Title: NCU08875 – Cullin binding protein CanA, Neurospora crassa

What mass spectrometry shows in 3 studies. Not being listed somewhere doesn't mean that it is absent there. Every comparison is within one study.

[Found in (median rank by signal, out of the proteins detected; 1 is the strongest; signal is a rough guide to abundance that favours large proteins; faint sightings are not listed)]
- mycelium: rank 98 of 3600 (1 study)
- conidia: rank 140 of 3600 (1 study)
- cultured cells: rank 400 of 3200 (2 studies, 280 to 520)